Whole-cell proteome of human WM239a melanoma cells carrying an empty vector (1 to 358 of 7163)

WM239a is a human melanoma cell line. These cells were stably transfected with an empty vector to serve as a control for a BRAF(V600E)-expressing derivative. They were treated for 2 hours with a range of doses of trametinib, an allosteric inhibitor of the kinases MEK1/2 that activate ERK, or with DMSO. This list pools all treatment conditions to describe the overall protein content of the cells.

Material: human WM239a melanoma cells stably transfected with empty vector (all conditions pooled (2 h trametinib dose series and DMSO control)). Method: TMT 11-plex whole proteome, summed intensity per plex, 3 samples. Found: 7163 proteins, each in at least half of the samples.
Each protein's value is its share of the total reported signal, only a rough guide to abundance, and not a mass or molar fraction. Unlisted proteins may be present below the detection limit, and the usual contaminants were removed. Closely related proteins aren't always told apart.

gene_name,description,amount (%)
VIM,Vimentin,1.7
GAPDH,Glyceraldehyde-3-phosphate dehydrogenase,1.4
HSPA8,Heat shock cognate 71 kDa protein,1.1
ACTB,"Actin, cytoplasmic 1",1.1
PKM,Pyruvate kinase PKM,0.98
PLEC,Plectin,0.96
HSP90AB1,Heat shock protein HSP 90-beta,0.79
HSPD1,"60 kDa heat shock protein, mitochondrial",0.75
ANXA5,Annexin A5,0.74
PPIA,Peptidyl-prolyl cis-trans isomerase A,0.73
ENO1,Alpha-enolase,0.68
TUBB4B,Tubulin beta-4B chain,0.66
EEF1A1/EEF1A1P5,Elongation factor 1-alpha 1,0.65
EEF2,Elongation factor 2,0.64
H4C1,Histone H4,0.62
ANXA2/ANXA2P2,Annexin A2,0.6
HSPA5,Endoplasmic reticulum chaperone BiP,0.58
TUBA1B,Tubulin alpha-1B chain,0.57
ALDOA,Fructose-bisphosphate aldolase A,0.57
MYH9,Myosin-9,0.56
HSP90B1,Endoplasmin,0.56
FLNA,Filamin-A,0.55
PGK1,Phosphoglycerate kinase 1,0.5
P4HB,Protein disulfide-isomerase,0.5
FASN,Fatty acid synthase,0.48
LMNA,Prelamin-A/C,0.45
CLTC,Clathrin heavy chain 1,0.45
MSN,Moesin,0.44
DYNC1H1,Cytoplasmic dynein 1 heavy chain 1,0.4
PFN1,Profilin-1,0.39
LDHA,L-lactate dehydrogenase A chain,0.38
PDIA3,Protein disulfide-isomerase A3,0.38
PDIA4,Protein disulfide-isomerase A4,0.38
NCL,Nucleolin,0.37
CALR,Calreticulin,0.36
CANX,Calnexin,0.35
AHNAK,Neuroblast differentiation-associated protein AHNAK,0.34
ACTN4,Alpha-actinin-4,0.33
SLC25A5,ADP/ATP translocase 2,0.33
H2BC5,Histone H2B type 1-D,0.32
TKT,Transketolase,0.32
GSN,Gelsolin,0.32
SPTAN1,"Spectrin alpha chain, non-erythrocytic 1",0.32
CFL1,Cofilin-1,0.31
LDHB,L-lactate dehydrogenase B chain,0.31
HSPA9,"Stress-70 protein, mitochondrial",0.31
TLN1,Talin-1,0.31
EIF4A1,Eukaryotic initiation factor 4A-I,0.31
TPI1,Triosephosphate isomerase,0.3
HSP90AA1,Heat shock protein HSP 90-alpha,0.3
MDH2,"Malate dehydrogenase, mitochondrial",0.3
PRKDC,DNA-dependent protein kinase catalytic subunit,0.29
NQO1,NAD(P)H dehydrogenase [quinone] 1,0.29
H2AX,Histone H2AX,0.28
ALDH1A3,Retinaldehyde dehydrogenase 3,0.28
SND1,Staphylococcal nuclease domain-containing protein 1,0.28
CALU,Calumenin,0.27
HNRNPU,Heterogeneous nuclear ribonucleoprotein U,0.27
HNRNPA2B1,Heterogeneous nuclear ribonucleoproteins A2/B1,0.27
ATP5F1A,"ATP synthase F(1) complex subunit alpha, mitochondrial",0.26
PPIB,Peptidyl-prolyl cis-trans isomerase B,0.26
EEF1G,Elongation factor 1-gamma,0.26
LGALS1,Galectin-1,0.26
PRDX1,Peroxiredoxin-1,0.26
VCP,Transitional endoplasmic reticulum ATPase,0.25
RPL4,Large ribosomal subunit protein uL4,0.25
SPTBN1,"Spectrin beta chain, non-erythrocytic 1",0.25
ACTN1,Alpha-actinin-1,0.25
ANXA1,Annexin A1,0.24
TPM4,Tropomyosin alpha-4 chain,0.23
CCT8,T-complex protein 1 subunit theta,0.22
HNRNPM,Heterogeneous nuclear ribonucleoprotein M,0.22
SERPINH1,Serpin H1,0.21
UBA1,Ubiquitin-like modifier-activating enzyme 1,0.21
RPS3,Small ribosomal subunit protein uS3,0.21
LRPPRC,"Leucine-rich PPR motif-containing protein, mitochondrial",0.21
RPS4X,"Small ribosomal subunit protein eS4, X isoform",0.21
RPL3,Large ribosomal subunit protein uL3,0.21
YWHAZ,14-3-3 protein zeta/delta,0.2
ATP5F1B,"ATP synthase F(1) complex subunit beta, mitochondrial",0.2
YWHAE,14-3-3 protein epsilon,0.2
STIP1,Stress-induced-phosphoprotein 1,0.19
PDIA6,Protein disulfide-isomerase A6,0.19
ATP1A1,Sodium/potassium-transporting ATPase subunit alpha-1,0.19
GANAB,Neutral alpha-glucosidase AB,0.19
GPI,Glucose-6-phosphate isomerase,0.19
HYOU1,Hypoxia up-regulated protein 1,0.19
NME2,Nucleoside diphosphate kinase B,0.19
DDX5,Probable ATP-dependent RNA helicase DDX5,0.19
HSPA4,Heat shock 70 kDa protein 4,0.19
NPM1,Nucleophosmin,0.18
H1-3,Histone H1.3,0.18
CLIC1,Chloride intracellular channel protein 1,0.18
DHX9,ATP-dependent RNA helicase A,0.18
RPLP0/RPLP0P6,Large ribosomal subunit protein uL10,0.18
XRCC5,X-ray repair cross-complementing protein 5,0.18
CAP1,Adenylyl cyclase-associated protein 1,0.18
RPL6,Large ribosomal subunit protein eL6,0.18
RPS3A,Small ribosomal subunit protein eS1,0.18
CCT4,T-complex protein 1 subunit delta,0.18
GSTP1,Glutathione S-transferase P,0.17
ACLY,ATP-citrate synthase,0.17
RRBP1,Ribosome-binding protein 1,0.17
RAN,GTP-binding nuclear protein Ran,0.17
RPS19,Small ribosomal subunit protein eS19,0.17
MTHFD1,"C-1-tetrahydrofolate synthase, cytoplasmic",0.17
CCT5,T-complex protein 1 subunit epsilon,0.17
ANXA6,Annexin A6,0.17
TALDO1,Transaldolase,0.16
RPL7A,Large ribosomal subunit protein eL8,0.16
PARK7,Parkinson disease protein 7,0.16
IQGAP1,Ras GTPase-activating-like protein IQGAP1,0.16
TAGLN2,Transgelin-2,0.16
RPS9,Small ribosomal subunit protein uS4,0.16
MYH10,Myosin-10,0.16
RPSA,Small ribosomal subunit protein uS2,0.16
KPNB1,Importin subunit beta-1,0.16
G6PD,Glucose-6-phosphate 1-dehydrogenase,0.16
CTSD,Cathepsin D,0.15
ATIC,Bifunctional purine biosynthesis protein ATIC,0.15
HNRNPC,Heterogeneous nuclear ribonucleoproteins C1/C2,0.15
CCT2,T-complex protein 1 subunit beta,0.15
RACK1,Small ribosomal subunit protein RACK1,0.15
HNRNPH1,Heterogeneous nuclear ribonucleoprotein H,0.14
SFPQ,"Splicing factor, proline- and glutamine-rich",0.14
COTL1,Coactosin-like protein,0.14
HNRNPK,Heterogeneous nuclear ribonucleoprotein K,0.14
CCT3,T-complex protein 1 subunit gamma,0.14
RPLP2,Large ribosomal subunit protein P2,0.14
MDH1,"Malate dehydrogenase, cytoplasmic",0.14
EIF5A,Eukaryotic translation initiation factor 5A-1,0.14
H3-3A,Histone H3.3,0.14
RPN1,Dolichyl-diphosphooligosaccharide--protein glycosyltransferase subunit 1,0.13
CCT7,T-complex protein 1 subunit eta,0.13
EEF1D,Elongation factor 1-delta,0.13
RPS18,Small ribosomal subunit protein uS13,0.13
RPS13,Small ribosomal subunit protein uS15,0.13
RPL7,Large ribosomal subunit protein uL30,0.13
TCP1,T-complex protein 1 subunit alpha,0.13
RPS2,Small ribosomal subunit protein uS5,0.13
AHCY,Adenosylhomocysteinase,0.13
WDR1,WD repeat-containing protein 1,0.13
RPS6,Small ribosomal subunit protein eS6,0.13
HADHA,"Trifunctional enzyme subunit alpha, mitochondrial",0.13
PABPC1/PABPC3,Polyadenylate-binding protein 1,0.13
RPS11,Small ribosomal subunit protein uS17,0.13
H1-5,Histone H1.5,0.13
ILF3,Interleukin enhancer-binding factor 3,0.13
NONO,Non-POU domain-containing octamer-binding protein,0.13
CALM3/CALM2/CALM1,Calmodulin-3,0.13
RPL17,Large ribosomal subunit protein uL22,0.12
H2AC25/H2AC7/H2AC4,Histone H2A type 3,0.12
TUFM,"Elongation factor Tu, mitochondrial",0.12
FH,"Fumarate hydratase, mitochondrial",0.12
CCT6A,T-complex protein 1 subunit zeta,0.12
HNRNPR,Heterogeneous nuclear ribonucleoprotein R,0.12
PCBP1,Poly(rC)-binding protein 1,0.12
RPL5,Large ribosomal subunit protein uL18,0.12
CKAP4,Cytoskeleton-associated protein 4,0.12
PCNA,Proliferating cell nuclear antigen,0.12
TXNRD1,"Thioredoxin reductase 1, cytoplasmic",0.12
LMNB1,Lamin-B1,0.12
YWHAG,14-3-3 protein gamma,0.12
CALD1,Caldesmon,0.11
PARP1,Poly [ADP-ribose] polymerase 1,0.11
RPL23,Large ribosomal subunit protein uL14,0.11
RPL8,Large ribosomal subunit protein uL2,0.11
RPL23A,Large ribosomal subunit protein uL23,0.11
RPL10A,Large ribosomal subunit protein uL1,0.11
EPRS1,Bifunctional glutamate/proline--tRNA ligase,0.11
HNRNPA1/HNRNPA1L2,Heterogeneous nuclear ribonucleoprotein A1,0.11
CSDE1,Cold shock domain-containing protein E1,0.11
UGP2,UTP--glucose-1-phosphate uridylyltransferase,0.11
IDH1,Isocitrate dehydrogenase [NADP] cytoplasmic,0.11
SYNCRIP,Heterogeneous nuclear ribonucleoprotein Q,0.11
PYGB,"Glycogen phosphorylase, brain form",0.11
VDAC1,Non-selective voltage-gated ion channel VDAC1,0.11
TUBB,Tubulin beta chain,0.1
HNRNPA3,Heterogeneous nuclear ribonucleoprotein A3,0.1
RPS16,Small ribosomal subunit protein uS9,0.1
ATP2A2,Sarcoplasmic/endoplasmic reticulum calcium ATPase 2,0.1
DARS1,"Aspartate--tRNA ligase, cytoplasmic",0.1
RPL11,Large ribosomal subunit protein uL5,0.1
PRDX6,Peroxiredoxin-6,0.1
SARS1,"Serine--tRNA ligase, cytoplasmic",0.1
COPA,Coatomer subunit alpha,0.1
SERPINE2,Glia-derived nexin,0.1
HNRNPL,Heterogeneous nuclear ribonucleoprotein L,0.099
GARS1,Glycine--tRNA ligase,0.099
TRIM28,Transcription intermediary factor 1-beta,0.097
HMGB1/HMGB1P1,High mobility group protein B1,0.097
RDX,Radixin,0.097
PA2G4,Proliferation-associated protein 2G4,0.096
HADHB,"Trifunctional enzyme subunit beta, mitochondrial",0.095
SET/SETSIP,Protein SET,0.095
SSB,Lupus La protein,0.095
ANP32A,Acidic leucine-rich nuclear phosphoprotein 32 family member A,0.094
GDI2,Rab GDP dissociation inhibitor beta,0.093
ACTC1/ACTG2/ACTA1/…,"Actin, alpha cardiac muscle 1",0.093
EIF4G1,Eukaryotic translation initiation factor 4 gamma 1,0.093
XRCC6,X-ray repair cross-complementing protein 6,0.092
PRKCSH,Glucosidase 2 subunit beta,0.092
TPT1,Translationally-controlled tumor protein,0.091
CS,"Citrate synthase, mitochondrial",0.091
TXNDC5,Thioredoxin domain-containing protein 5,0.091
AARS1,"Alanine--tRNA ligase, cytoplasmic",0.09
VARS1,Valine--tRNA ligase,0.09
IMPDH2,Inosine-5'-monophosphate dehydrogenase 2,0.09
RPS15A,Small ribosomal subunit protein uS8,0.09
HNRNPD,Heterogeneous nuclear ribonucleoprotein D0,0.09
UGGT1,UDP-glucose:glycoprotein glucosyltransferase 1,0.09
IMMT,MICOS complex subunit MIC60,0.088
EIF3A,Eukaryotic translation initiation factor 3 subunit A,0.088
HK1,Hexokinase-1,0.087
WARS1,"Tryptophan--tRNA ligase, cytoplasmic",0.087
NME1,Nucleoside diphosphate kinase A,0.086
SLC25A3,Solute carrier family 25 member 3,0.086
HEXB,Beta-hexosaminidase subunit beta,0.086
RAB1A,Ras-related protein Rab-1A,0.085
ATP6V1A,V-type proton ATPase catalytic subunit A,0.085
RPL10,Large ribosomal subunit protein uL16,0.085
HSPE1,"10 kDa heat shock protein, mitochondrial",0.085
PHB2,Prohibitin-2,0.085
VAT1,Synaptic vesicle membrane protein VAT-1 homolog,0.084
RPS8,Small ribosomal subunit protein eS8,0.084
FN1,Fibronectin,0.083
RPS24,Small ribosomal subunit protein eS24,0.082
SLC3A2,Amino acid transporter heavy chain SLC3A2,0.082
HSPB1,Heat shock protein beta-1,0.082
FSCN1,Fascin,0.081
MIF,Macrophage migration inhibitory factor,0.081
PSMD2,26S proteasome non-ATPase regulatory subunit 2,0.08
CTNNA1,Catenin alpha-1,0.08
GPD2,"Glycerol-3-phosphate dehydrogenase, mitochondrial",0.08
RARS1,"Arginine--tRNA ligase, cytoplasmic",0.08
TPR,Nucleoprotein TPR,0.08
RPS12,Small ribosomal subunit protein eS12,0.08
MAGED2,Melanoma-associated antigen D2,0.08
RPS7,Small ribosomal subunit protein eS7,0.079
TFRC,Transferrin receptor protein 1,0.079
IFI16,Gamma-interferon-inducible protein 16,0.079
MYL6,Myosin light polypeptide 6,0.079
RAB7A,Ras-related protein Rab-7a,0.079
DDX39B,Spliceosome RNA helicase DDX39B,0.079
NES,Nestin,0.078
DDX3X/DDX3Y,ATP-dependent RNA helicase DDX3X,0.078
ARF1/ARF3,ADP-ribosylation factor 1,0.077
CSTB,Cystatin-B,0.077
MCAM,Cell surface glycoprotein MUC18,0.077
TXN,Thioredoxin,0.077
OLA1,Obg-like ATPase 1,0.076
PLS3,Plastin-3,0.076
SOD1,Superoxide dismutase [Cu-Zn],0.076
HSPA1B/HSPA1A,Heat shock 70 kDa protein 1B,0.076
HSPH1,Heat shock protein 105 kDa,0.076
HSPA6/HSPA7,Heat shock 70 kDa protein 6,0.076
EIF2S1,Eukaryotic translation initiation factor 2 subunit 1,0.076
GSTO1,Glutathione S-transferase omega-1,0.075
RPL28,Large ribosomal subunit protein eL28,0.075
DDX1,ATP-dependent RNA helicase DDX1,0.075
PSMC2,26S proteasome regulatory subunit 7,0.075
RPL18,Large ribosomal subunit protein eL18,0.075
MAP4,Microtubule-associated protein 4,0.075
PHGDH,D-3-phosphoglycerate dehydrogenase,0.074
ATP6V1B2,"V-type proton ATPase subunit B, brain isoform",0.074
SRSF1,Serine/arginine-rich splicing factor 1,0.074
PHB1,Prohibitin 1,0.074
GOT2,"Aspartate aminotransferase, mitochondrial",0.074
CAD,Multifunctional protein CAD,0.074
LRRC59,Leucine-rich repeat-containing protein 59,0.073
CNP,"2',3'-cyclic-nucleotide 3'-phosphodiesterase",0.073
PPP2R1A,Serine/threonine-protein phosphatase 2A 65 kDa regulatory subunit A alpha isoform,0.073
RPL34,Large ribosomal subunit protein eL34,0.073
ALDH7A1,Alpha-aminoadipic semialdehyde dehydrogenase,0.073
ACTR3,Actin-related protein 3,0.073
ST13/ST13P5,Hsc70-interacting protein,0.073
RALGAPA1,Ral GTPase-activating protein subunit alpha-1,0.072
RPS14,Small ribosomal subunit protein uS11,0.072
SAP18,Histone deacetylase complex subunit SAP18,0.072
PTBP1,Polypyrimidine tract-binding protein 1,0.072
ASAH1,Acid ceramidase,0.072
CD63,CD63 antigen,0.072
CTTN,Src substrate cortactin,0.072
RPS25,Small ribosomal subunit protein eS25,0.071
DHX15,ATP-dependent RNA helicase DHX15,0.071
RPL12,Large ribosomal subunit protein uL11,0.071
PSMA1,Proteasome subunit alpha type-1,0.07
S100A6,Protein S100-A6,0.07
LMAN1,Protein ERGIC-53,0.07
RPL9,Large ribosomal subunit protein uL6,0.07
EIF3B,Eukaryotic translation initiation factor 3 subunit B,0.07
GLS,"Glutaminase kidney isoform, mitochondrial",0.069
DDOST,Dolichyl-diphosphooligosaccharide--protein glycosyltransferase 48 kDa subunit,0.069
ARPC2,Actin-related protein 2/3 complex subunit 2,0.069
RPL24,Large ribosomal subunit protein eL24,0.069
DDB1,DNA damage-binding protein 1,0.069
NARS1,"Asparagine--tRNA ligase, cytoplasmic",0.068
KIF5B,Kinesin-1 heavy chain,0.068
TRIP11,Thyroid receptor-interacting protein 11,0.068
LAP3,Cytosol aminopeptidase,0.067
GFPT1,Glutamine--fructose-6-phosphate aminotransferase [isomerizing] 1,0.067
MTPN,Myotrophin,0.067
BCAP31,B-cell receptor-associated protein 31,0.067
CSE1L,Exportin-2,0.066
KHSRP,Far upstream element-binding protein 2,0.066
CAND1,Cullin-associated NEDD8-dissociated protein 1,0.066
DLD,"Dihydrolipoyl dehydrogenase, mitochondrial",0.066
RCC2,Protein RCC2,0.066
RPL32,Large ribosomal subunit protein eL32,0.065
GNAI2,Guanine nucleotide-binding protein G(i) subunit alpha-2,0.065
IARS1,"Isoleucine--tRNA ligase, cytoplasmic",0.065
SNRNP200,U5 small nuclear ribonucleoprotein 200 kDa helicase,0.065
ROCK2,Rho-associated protein kinase 2,0.064
EIF2S3/EIF2S3B,Eukaryotic translation initiation factor 2 subunit 3,0.064
S100A10,Protein S100-A10,0.064
RPN2,Dolichyl-diphosphooligosaccharide--protein glycosyltransferase subunit 2,0.063
MVP,Major vault protein,0.063
ARPC4,Actin-related protein 2/3 complex subunit 4,0.063
HNRNPA0,Heterogeneous nuclear ribonucleoprotein A0,0.063
SERBP1,SERPINE1 mRNA-binding protein 1,0.063
RPS17,Small ribosomal subunit protein eS17,0.063
EEF1B2,Elongation factor 1-beta,0.062
PSMD1,26S proteasome non-ATPase regulatory subunit 1,0.062
YWHAQ,14-3-3 protein theta,0.062
SEPTIN2,Septin-2,0.062
RPL13A,Large ribosomal subunit protein uL13,0.062
GCN1,Stalled ribosome sensor GCN1,0.062
SHMT2,"Serine hydroxymethyltransferase, mitochondrial",0.062
RPS23,Small ribosomal subunit protein uS12,0.061
ICAM1,Intercellular adhesion molecule 1,0.061
PSMC4,26S proteasome regulatory subunit 6B,0.061
STRAP,Serine-threonine kinase receptor-associated protein,0.061
S100A11,Protein S100-A11,0.06
PCBP2,Poly(rC)-binding protein 2,0.06
RPL19,Large ribosomal subunit protein eL19,0.06
ILF2,Interleukin enhancer-binding factor 2,0.06
RPL13,Large ribosomal subunit protein eL13,0.059
MATR3,Matrin-3,0.059
PRPF8,Pre-mRNA-processing-splicing factor 8,0.059
CDC37,Hsp90 co-chaperone Cdc37,0.059
QARS1,Glutamine--tRNA ligase,0.059
YWHAB,14-3-3 protein beta/alpha,0.058
NAMPT,Nicotinamide phosphoribosyltransferase,0.058
CD44,CD44 antigen,0.058
SUPT16H,FACT complex subunit SPT16,0.058
TARS1,"Threonine--tRNA ligase 1, cytoplasmic",0.058
TBCA,Tubulin-specific chaperone A,0.058
STAT1,Signal transducer and activator of transcription 1-alpha/beta,0.058
KARS1,Lysine--tRNA ligase,0.058
RHOA,Transforming protein RhoA,0.058
IPO5,Importin-5,0.058
PSMD3,26S proteasome non-ATPase regulatory subunit 3,0.058
COPB2,Coatomer subunit beta',0.057
CAPZB,F-actin-capping protein subunit beta,0.057
SEPTIN9,Septin-9,0.057
PSMA3,Proteasome subunit alpha type-3,0.057
KTN1,Kinectin,0.057
COPB1,Coatomer subunit beta,0.057

Vimentin is the most abundant protein, which fits the mesenchymal character of many melanoma lines. Close behind are glycolytic enzymes (GAPDH, PKM, ENO1, ALDOA), chaperones (HSPA8, HSP90AB1, HSPD1) and cytoskeletal proteins such as actin, tubulin and plectin. Because all trametinib doses are pooled, the list reflects the average composition of the cells rather than any one treatment.